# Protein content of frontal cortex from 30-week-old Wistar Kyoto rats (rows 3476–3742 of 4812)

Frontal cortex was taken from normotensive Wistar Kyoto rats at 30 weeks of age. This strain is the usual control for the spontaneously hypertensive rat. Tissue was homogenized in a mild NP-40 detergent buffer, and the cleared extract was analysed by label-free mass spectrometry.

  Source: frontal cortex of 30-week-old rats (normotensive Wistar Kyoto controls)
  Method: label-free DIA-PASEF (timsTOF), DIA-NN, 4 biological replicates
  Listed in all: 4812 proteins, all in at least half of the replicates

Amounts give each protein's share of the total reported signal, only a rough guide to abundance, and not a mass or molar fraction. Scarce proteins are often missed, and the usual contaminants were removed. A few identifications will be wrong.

| gene name | name | abundance (ppm) | seen in |
| --- | --- | --- | --- |
| Mrps2 | Mitochondrial ribosomal protein S2 | 30 | 4/4 |
| Pgbd5 | PiggyBac transposable element derived 5 | 30 | 4/4 |
| Fhip2a | Isoform of D4A3I5, FHF complex subunit HOOK interacting protein 2A | 30 | 4/4 |
| Prrc1 | Protein PRRC1 | 30 | 4/4 |
| Rab33a | RAB33A, member RAS oncogene family | 30 | 4/4 |
| Sirt3 | Sirtuin 3 | 30 | 4/4 |
| Trappc14 | Trafficking protein particle complex subunit 14 | 30 | 4/4 |
| Stau2 | Double-stranded RNA-binding protein Staufen homolog 2 | 30 | 4/4 |
| Gcc2 | GRIP and coiled-coil domain-containing protein 2 | 30 | 4/4 |
| Cpm | Carboxypeptidase M | 30 | 4/4 |
| Plgrkt | Plasminogen receptor (KT) | 30 | 4/4 |
| Mrpl4 | Mitochondrial ribosomal protein L4 | 30 | 4/4 |
| Hecw1 | Isoform of A0A8I5ZQP0, HECT-type E3 ubiquitin transferase | 30 | 3/4 |
| Ppat | Amidophosphoribosyltransferase | 30 | 4/4 |
| Usp46 | Ubiquitin carboxyl-terminal hydrolase 46 | 30 | 4/4 |
| Anxa1 | Annexin A1 | 30 | 4/4 |
| Rundc3b | RUN domain-containing protein 3B | 30 | 3/4 |
| Kcmf1 | E3 ubiquitin-protein ligase KCMF1 | 30 | 4/4 |
| Cpeb2 | Isoform of D3ZHK8, Cytoplasmic polyadenylation element binding protein 2 | 30 | 4/4 |
| Kpna4 | Karyopherin subunit alpha 4 | 30 | 3/4 |
| Gria4 | Glutamate receptor 4 | 30 | 4/4 |
| Rundc3a | Isoform of F1LRZ9, RUN domain-containing protein 3A | 30 | 4/4 |
| Sf3a1 | Splicing factor 3a, subunit 1 | 30 | 4/4 |
| Mrpl3 | Large ribosomal subunit protein uL3m | 30 | 4/4 |
| Robo2 | Isoform of F1M950, Roundabout guidance receptor 2 | 30 | 4/4 |
| Anapc7 | Anaphase promoting complex subunit 7 | 30 | 4/4 |
| Stxbp3 | Syntaxin binding protein 3 | 30 | 4/4 |
| Gatad2b | Isoform of Q4V8E1, GATA zinc finger domain containing 2B | 30 | 4/4 |
| Cnot1 | Isoform of G3V7M0, CCR4-NOT transcription complex, subunit 1 | 30 | 4/4 |
| Dhx36 | ATP-dependent DNA/RNA helicase DHX36 | 30 | 4/4 |
| Acvr1b | Activin receptor type-1B | 30 | 4/4 |
| Igf2r | Isoform of G3V824, Insulin-like growth factor 2 receptor | 30 | 4/4 |
| Tsc2 | Tuberin | 30 | 4/4 |
| Gng4 | Guanine nucleotide-binding protein subunit gamma | 30 | 4/4 |
| Sult1a1 | Sulfotransferase 1A1 | 30 | 4/4 |
| Xxylt1 | Xyloside xylosyltransferase 1 | 30 | 4/4 |
| Mpdz | Multiple PDZ domain protein | 30 | 4/4 |
| Hmgb3 | Isoform of F7EWK1, High mobility group box 3 | 30 | 4/4 |
| Tmem201 | Transmembrane protein 201 | 30 | 4/4 |
| Gsdmd | Gasdermin D | 30 | 4/4 |
| C2cd5 | Isoform of A0A0G2K543, C2 calcium-dependent domain containing 5 | 30 | 4/4 |
| Dennd4c | DENN domain containing 4C | 30 | 4/4 |
| Pip4p1 | Type 1 phosphatidylinositol 4,5-bisphosphate 4-phosphatase | 30 | 4/4 |
| Heatr5b | HEAT repeat containing 5B | 30 | 4/4 |
| Tm9sf4 | Transmembrane 9 superfamily member 4 | 30 | 4/4 |
| Fgfr1op2 | FGFR1 oncogene partner 2 homolog | 30 | 4/4 |
| Asmtl | Isoform of A0A8I6AKB0, Acetylserotonin O-methyltransferase-like | 30 | 4/4 |
| Gls2 | Glutaminase liver isoform, mitochondrial | 29 | 4/4 |
| Src | Proto-oncogene tyrosine-protein kinase Src | 29 | 4/4 |
| Marchf5 | Isoform of F7FGS9, Membrane associated ring-CH-type finger 5 | 29 | 3/4 |
| Exosc4 | Exosome component 4 | 29 | 4/4 |
| Timm10b | Mitochondrial import inner membrane translocase subunit Tim10 B | 29 | 4/4 |
| Pex14 | Peroxisomal membrane protein PEX14 | 29 | 4/4 |
| Ppp6r3 | Isoform of D3ZBT9, Protein phosphatase 6, regulatory subunit 3 | 29 | 4/4 |
| Stx17 | Syntaxin-17 | 29 | 4/4 |
| Slc4a7 | Sodium bicarbonate cotransporter 3 | 29 | 4/4 |
| Rimoc1 | Similar to expressed sequence AW549877 | 29 | 4/4 |
| Dgkq | Diacylglycerol kinase theta | 29 | 4/4 |
| Cmip | Isoform of A0A8I6A9M1, C-Maf-inducing protein | 29 | 4/4 |
| Ophn1 | Oligophrenin-1 | 29 | 4/4 |
| Napepld | N-acyl-phosphatidylethanolamine-hydrolyzing phospholipase D | 29 | 4/4 |
| Rcc2 | Regulator of chromosome condensation 2 | 29 | 4/4 |
| Npdc1 | Isoform of O35795, Ectonucleoside triphosphate diphosphohydrolase 2 | 29 | 4/4 |
| Ppp3cc | Isoform of E2CWF0, Serine/threonine-protein phosphatase | 29 | 4/4 |
| Scn4b | Sodium channel regulatory subunit beta-4 | 29 | 3/4 |
| Prex2 | Phosphatidylinositol-3,4,5-trisphosphate-dependent Rac exchange factor 2 | 29 | 4/4 |
| Ipo4 | Isoform of D4A2D7, Importin 4 | 29 | 4/4 |
| Rprd1b | Isoform of B5DEK0, Regulation of nuclear pre-mRNA domain-containing protein | 29 | 4/4 |
| Sf1 | Isoform of A0A8I6G7I2, Splicing factor 1 | 29 | 4/4 |
| Tgfbrap1 | Isoform of A0A8I6APH2, Transforming growth factor, beta receptor associated protein 1 | 29 | 4/4 |
| Bltp3a | UHRF1 binding protein 1 | 29 | 4/4 |
| Hmbs | Porphobilinogen deaminase | 29 | 4/4 |
| Dab2ip | Disabled homolog 2-interacting protein | 29 | 3/4 |
| Abhd17b | Alpha/beta hydrolase domain-containing protein 17B | 29 | 4/4 |
| Apex1 | DNA repair nuclease/redox regulator APEX1 | 29 | 4/4 |
| Smpd3 | Sphingomyelin phosphodiesterase 3 | 29 | 4/4 |
| Prkaa1 | 5'-AMP-activated protein kinase catalytic subunit alpha-1 | 29 | 4/4 |
| Slc25a24 | Solute carrier family 25 member 24 | 29 | 4/4 |
| Impdh1 | Inosine-5'-monophosphate dehydrogenase 1 | 29 | 4/4 |
| Megf9 | Multiple EGF-like-domains 9 | 29 | 4/4 |
| Fig4 | FIG4 phosphoinositide 5-phosphatase | 29 | 2/4 |
| Fbl | rRNA 2'-O-methyltransferase fibrillarin | 29 | 4/4 |
| Ppp1r12c | Protein phosphatase 1 regulatory subunit | 29 | 4/4 |
| Ufl1 | E3 UFM1-protein ligase 1 | 29 | 4/4 |
| Snrnp200 | U5 small nuclear ribonucleoprotein 200 kDa helicase | 29 | 4/4 |
| Jph4 | Junctophilin-4 | 28 | 4/4 |
| Smcr8 | SMCR8-C9orf72 complex subunit | 28 | 4/4 |
| Anks1b | Ankyrin repeat and sterile alpha motif domain-containing protein 1B | 28 | 4/4 |
| Lgmn | Legumain | 28 | 4/4 |
| Ctdspl | Isoform of M0R4W4, protein-serine/threonine phosphatase | 28 | 4/4 |
| Snap29 | Synaptosomal-associated protein 29 | 28 | 4/4 |
| Slc7a8 | Large neutral amino acids transporter small subunit 2 | 28 | 4/4 |
| St8sia3 | ST8 alpha-N-acetyl-neuraminide alpha-2,8-sialyltransferase 3 | 28 | 4/4 |
| Dpp8 | Dipeptidylpeptidase 8 | 28 | 4/4 |
| Lrrtm4 | Leucine-rich repeat transmembrane neuronal protein 4 | 28 | 4/4 |
| Rnf181 | E3 ubiquitin-protein ligase RNF181 | 28 | 4/4 |
| Sult1d1 | Sulfotransferase 1 family member D1 | 28 | 4/4 |
| Ranbp9 | RAN binding protein 9 | 28 | 4/4 |
| Trappc4 | Trafficking protein particle complex subunit 4 | 28 | 4/4 |
| Wdr45b | WD repeat domain 45B | 28 | 4/4 |
| Lrsam1 | Leucine rich repeat and sterile alpha motif containing 1 | 28 | 4/4 |
| Mrps23 | Mitochondrial ribosomal protein S23 | 28 | 4/4 |
| Nub1 | Negative regulator of ubiquitin-like proteins 1 | 28 | 4/4 |
| Ddx46 | Probable ATP-dependent RNA helicase DDX46 | 28 | 4/4 |
| Smdt1 | Essential MCU regulator, mitochondrial | 28 | 4/4 |
| Mast3 | non-specific serine/threonine protein kinase | 28 | 4/4 |
| ENSRNOG00000064540 | Isoform of A0A8I6AGQ8, Histone H2B | 28 | 4/4 |
| Pbdc1 | Polysaccharide biosynthesis domain containing 1 | 28 | 4/4 |
| Rgs12 | Regulator of G-protein signaling 12 | 28 | 4/4 |
| Stat3 | Signal transducer and activator of transcription 3 | 28 | 4/4 |
| Nsdhl | Sterol-4-alpha-carboxylate 3-dehydrogenase, decarboxylating | 28 | 4/4 |
| Ubac1 | Ubiquitin-associated domain-containing protein 1 | 28 | 4/4 |
| Abcb9 | ABC-type oligopeptide transporter ABCB9 | 28 | 4/4 |
| Dcc | Netrin receptor DCC | 28 | 4/4 |
| Strada | STE20-related kinase adapter protein alpha | 28 | 4/4 |
| Tnc | Isoform of A0A8I6ARC1, Tenascin C | 28 | 4/4 |
| Skic2 | Ski2 like RNA helicase | 28 | 4/4 |
| Lgals3 | Galectin-3 | 28 | 4/4 |
| Tmcc1 | Isoform of D3ZH14, Transmembrane and coiled-coil domain family 1 | 28 | 4/4 |
| Cth | Cystathionine gamma-lyase | 28 | 4/4 |
| Amt | Aminomethyltransferase | 28 | 4/4 |
| Mfsd4a | Major facilitator superfamily domain containing 4A | 28 | 4/4 |
| Fubp3 | Isoform of G3V829, Far upstream element binding protein 3 | 28 | 4/4 |
| Acsl4 | Long-chain-fatty-acid--CoA ligase 4 | 28 | 4/4 |
| Dnajc11 | DnaJ (Hsp40) homolog, subfamily C, member 11 | 28 | 4/4 |
| AABR07044388.2 | Tenascin XB | 28 | 4/4 |
| Anapc2 | Anaphase-promoting complex subunit 2 | 28 | 4/4 |
| Nudcd2 | NudC domain-containing protein 2 | 28 | 4/4 |
| Nup98 | Nuclear pore complex protein Nup98-Nup96 | 28 | 4/4 |
| Dcaf7 | DDB1 and CUL4 associated factor 7 | 28 | 4/4 |
| Ptbp1 | Polypyrimidine tract-binding protein 1 | 28 | 4/4 |
| Ube2a | Isoform of A0A8I5ZMP8, Ubiquitin-conjugating enzyme E2A | 28 | 4/4 |
| Ccar1 | Cell division cycle and apoptosis regulator 1 | 28 | 4/4 |
| Itih5 | Inter-alpha-trypsin inhibitor heavy chain 5 | 28 | 4/4 |
| Rnf11 | Ring finger protein 11-like 1 | 28 | 4/4 |
| Mecp2 | Methyl-CpG-binding protein 2 | 28 | 4/4 |
| Trmu | Mitochondrial tRNA-specific 2-thiouridylase 1 | 28 | 4/4 |
| Ate1 | Arginyl-tRNA--protein transferase 1 | 28 | 4/4 |
| Pex19 | Peroxisomal biogenesis factor 19 | 28 | 4/4 |
| Ptprj | protein-tyrosine-phosphatase | 28 | 4/4 |
| Ap4m1 | AP-4 complex subunit mu-1 | 27 | 4/4 |
| Anpep | Aminopeptidase N | 27 | 4/4 |
| Lmcd1 | Isoform of Q6AYF2, LIM and cysteine-rich domains 1 | 27 | 4/4 |
| Csmd1 | CUB and Sushi multiple domains 1 | 27 | 4/4 |
| Cc2d1a | Coiled-coil and C2 domain-containing protein 1A | 27 | 4/4 |
| Cdc5l | Cell division cycle 5-like protein | 27 | 4/4 |
| Mrpl46 | Large ribosomal subunit protein mL46 | 27 | 4/4 |
| Gigyf2 | Isoform of A0A8I5ZS67, GRB10 interacting GYF protein 2 | 27 | 4/4 |
| Zbtb16 | Promyelocytic leukemia zinc finger protein | 27 | 4/4 |
| Ripor1 | Rho family-interacting cell polarization regulator 1 | 27 | 4/4 |
| Arpc1b | Actin-related protein 2/3 complex subunit 1B | 27 | 4/4 |
| Strbp | Spermatid perinuclear RNA-binding protein | 27 | 4/4 |
| Kank4 | KN motif and ankyrin repeat domains 4 | 27 | 4/4 |
| Dcaf6 | Isoform of A0A8I5ZQH9, DDB1 and CUL4 associated factor 6 | 27 | 4/4 |
| Uros | uroporphyrinogen-III synthase | 27 | 4/4 |
| C1ql3 | Adiponectin j | 27 | 4/4 |
| Spin1 | Spindlin-1 | 27 | 4/4 |
| Reps2 | Isoform of A0A8I6AED1, RALBP1 associated Eps domain containing protein 2 | 27 | 4/4 |
| Prkcz | Protein kinase C zeta type | 27 | 4/4 |
| Mpped2 | Metallophosphoesterase MPPED2 | 27 | 4/4 |
| Mon2 | Isoform of D3ZKH2, Protein MON2 homolog | 27 | 4/4 |
| Nat8l | N-acetylaspartate synthetase | 27 | 3/4 |
| Dennd10 | Isoform of F1LNS2, DENN domain containing 10 | 27 | 4/4 |
| Sh2d5 | SH2 domain containing 5 | 27 | 4/4 |
| Ankrd28 | Ankyrin repeat domain 28 | 27 | 4/4 |
| Scrn2 | Secernin-2 | 27 | 4/4 |
| Steap3 | Metalloreductase STEAP3 | 27 | 3/4 |
| Stk25 | Isoform of Q6V9V9, Serine/threonine kinase 25 | 27 | 4/4 |
| Pkn1 | Serine/threonine-protein kinase N1 | 27 | 4/4 |
| Ranbp10 | RAN binding protein 10 | 27 | 4/4 |
| Kcnd3 | A-type voltage-gated potassium channel KCND3 | 27 | 4/4 |
| Safb | Scaffold attachment factor B1 | 27 | 4/4 |
| Erlin2 | Erlin-2 | 27 | 4/4 |
| Rbp1 | Retinol-binding protein 1 | 27 | 4/4 |
| Dip2c | Disco-interacting protein 2 homolog C | 27 | 4/4 |
| Pabpn1 | Isoform of G3V7Z8, Poly(A) binding protein, nuclear 1 | 27 | 4/4 |
| Ptpn1 | Tyrosine-protein phosphatase non-receptor type 1 | 27 | 4/4 |
| Adgrg1 | Adhesion G-protein coupled receptor G1 | 27 | 3/4 |
| Ptpre | Receptor-type tyrosine-protein phosphatase epsilon | 27 | 4/4 |
| Pik3r2 | Phosphatidylinositol 3-kinase regulatory subunit beta | 27 | 4/4 |
| Elac2 | Zinc phosphodiesterase ELAC protein 2 | 27 | 4/4 |
| Rpap3 | RNA polymerase II-associated protein 3 | 27 | 4/4 |
| Lsm1 | Isoform of D3ZWB1, U6 snRNA-associated Sm-like protein LSm1 | 27 | 4/4 |
| Snx16 | Sorting nexin-16 | 27 | 4/4 |
| Plbd2 | Putative phospholipase B-like 2 | 27 | 4/4 |
| Ythdf1 | Isoform of F7F2Q6, YTH domain-containing family protein | 27 | 4/4 |
| Phaf1 | Phagosome assembly factor 1 | 27 | 4/4 |
| Dnajc16 | DnaJ homolog subfamily C member 16 | 27 | 4/4 |
| Frmd5 | Isoform of F1LT14, FERM domain containing 5 | 26 | 4/4 |
| C9orf72 | Guanine nucleotide exchange factor C9orf72 homolog | 26 | 4/4 |
| Nudt12 | NAD-capped RNA hydrolase NUDT12 | 26 | 4/4 |
| Agfg2 | ArfGAP with FG repeats 2 | 26 | 4/4 |
| Selenof | Selenoprotein F | 26 | 4/4 |
| Pofut1 | GDP-fucose protein O-fucosyltransferase 1 | 26 | 4/4 |
| Rpl36a | Large ribosomal subunit protein eL42 | 26 | 4/4 |
| Srgap1 | Isoform of F1M287, SLIT-ROBO Rho GTPase activating protein 1 | 26 | 4/4 |
| Entpd3 | Ectonucleoside triphosphate diphosphohydrolase 3 | 26 | 4/4 |
| Brinp2 | BMP/retinoic acid-inducible neural-specific protein 2 | 26 | 4/4 |
| Zbtb49 | Zinc finger and BTB domain containing 49 | 26 | 3/4 |
| Zc3h7b | Isoform of A0A8I5ZUE7, Zinc finger CCCH-type containing 7B | 26 | 4/4 |
| Mboat7 | Membrane bound O-acyltransferase domain containing 7-like 1 | 26 | 4/4 |
| Sugp2 | Isoform of D3ZJH2, SURP and G patch domain containing 2 | 26 | 4/4 |
| Rbm8a | RNA-binding protein 8A | 26 | 4/4 |
| Actn2 | Actinin alpha 2 | 26 | 4/4 |
| Stk3 | Serine/threonine-protein kinase 3 | 26 | 4/4 |
| Tbc1d23 | Isoform of D4AAH9, TBC1 domain family member 23 | 26 | 4/4 |
| Naaa | N-acylethanolamine-hydrolyzing acid amidase | 26 | 4/4 |
| Tssc4 | U5 small nuclear ribonucleoprotein TSSC4 | 26 | 4/4 |
| RGD1563620 | RB binding protein 4, chromatin remodeling factor | 26 | 3/4 |
| Cbx1 | Chromobox 1 | 26 | 4/4 |
| Rufy2 | Isoform of A0A0G2K4D6, RUN and FYVE domain containing 2 | 26 | 4/4 |
| Nup62 | Nuclear pore glycoprotein p62 | 26 | 4/4 |
| Tfcp2 | Transcription factor CP2 | 26 | 4/4 |
| Serpinb6a | Serpin family B member 6A | 26 | 4/4 |
| Cox15 | Cytochrome c oxidase assembly homolog COX15 | 26 | 3/4 |
| Smyd5 | Isoform of D3ZII8, Histone-lysine N-trimethyltransferase SMYD5 | 26 | 4/4 |
| Cdh13 | Isoform of Q8R490, Cadherin 13 | 26 | 4/4 |
| Rapgef1 | Isoform of F1M8L9, Rap guanine nucleotide exchange factor 1 | 26 | 3/4 |
| Fam234a | Protein FAM234A | 26 | 4/4 |
| Ggps1 | Geranylgeranyl pyrophosphate synthase | 26 | 4/4 |
| Pds5b | Sister chromatid cohesion protein PDS5 homolog B | 26 | 4/4 |
| Pla2g6 | 85/88 kDa calcium-independent phospholipase A2 | 26 | 4/4 |
| Prune2 | Protein prune homolog 2 | 26 | 4/4 |
| Zmat2 | Isoform of F1M9C9, histidine--tRNA ligase | 26 | 4/4 |
| Ube2f | NEDD8-conjugating enzyme UBE2F | 26 | 4/4 |
| Gosr1 | Golgi SNAP receptor complex member 1 | 26 | 4/4 |
| Pecr | Peroxisomal trans-2-enoyl-CoA reductase | 26 | 4/4 |
| Fn1 | Fibronectin | 26 | 4/4 |
| Dut | Deoxyuridine 5'-triphosphate nucleotidohydrolase | 26 | 4/4 |
| Kalrn | Kalirin | 26 | 4/4 |
| Ivns1abp | Influenza virus NS1A binding protein | 26 | 4/4 |
| Rnf150 | Ring finger protein 150 | 26 | 4/4 |
| Vldlr | Very low-density lipoprotein receptor | 26 | 4/4 |
| Mrtfb | Isoform of A0A8I6A7A3, Myocardin related transcription factor B | 26 | 4/4 |
| Gfm2 | Ribosome-releasing factor 2, mitochondrial | 26 | 4/4 |
| Bmerb1 | bMERB domain-containing protein 1 | 26 | 4/4 |
| Lrrc40 | Leucine rich repeat containing 40 | 26 | 4/4 |
| As3mt | Arsenite methyltransferase | 26 | 4/4 |
| Pmch | Pro-MCH | 26 | 4/4 |
| Ciao2b | Cytosolic iron-sulfur assembly component 2B | 26 | 4/4 |
| Ciao3 | Cytosolic iron-sulfur assembly component 3 | 26 | 4/4 |
| Esyt2 | Isoform of D3ZJ32, Extended synaptotagmin 2 | 26 | 4/4 |
| Prkaa2 | 5'-AMP-activated protein kinase catalytic subunit alpha-2 | 26 | 4/4 |
| Aasdhppt | L-aminoadipate-semialdehyde dehydrogenase-phosphopantetheinyl transferase | 26 | 4/4 |
| Smarcd1 | Isoform of D3ZBS9, SWI/SNF related, matrix associated, actin dependent regulator of chromatin, subfamily d, member 1 | 26 | 4/4 |
| Thnsl2 | Threonine synthase-like 2 | 26 | 4/4 |
| Prtfdc1 | Isoform of A0A8I6GKT2, Hypoxanthine phosphoribosyltransferase | 25 | 4/4 |
| Ank3 | Isoform of O70511, Ankyrin 3 | 25 | 4/4 |
| Th | Tyrosine 3-monooxygenase | 25 | 4/4 |
| Nt5c1a | 5'-nucleotidase, cytosolic IA | 25 | 4/4 |
| Trmt10c | tRNA methyltransferase 10 homolog C | 25 | 4/4 |
| Padi2 | Protein-arginine deiminase type-2 | 25 | 4/4 |
| Tgm2 | Protein-glutamine gamma-glutamyltransferase 2 | 25 | 4/4 |
| AABR07030729.1 | Glyceraldehyde-3-phosphate dehydrogenase | 25 | 4/4 |
| Tm9sf3 | Transmembrane 9 superfamily member | 25 | 4/4 |
| Rpl34 | Large ribosomal subunit protein eL34 | 25 | 4/4 |
| Scyl1 | N-terminal kinase-like protein | 25 | 4/4 |
| Pik3c3 | Phosphatidylinositol 3-kinase catalytic subunit type 3 | 25 | 4/4 |
| Cmtr1 | Cap-specific mRNA (nucleoside-2'-O-)-methyltransferase 1 | 25 | 4/4 |
| Mavs | Mitochondrial antiviral-signaling protein | 25 | 4/4 |
| Kidins220 | Kinase D-interacting substrate of 220 kDa | 25 | 4/4 |
| Elapor2 | Endosome-lysosome associated apoptosis and autophagy regulator family member 2 | 25 | 3/4 |
| Ralbp1 | RalA-binding protein 1 | 25 | 4/4 |
| Nrxn2 | Neurexin-2 | 25 | 4/4 |
| Rwdd4 | RWD domain-containing protein 4 | 25 | 4/4 |
| Clip3 | CAP-GLY domain containing linker protein 3 | 25 | 4/4 |
| Cog2 | Conserved oligomeric Golgi complex subunit 2 | 25 | 4/4 |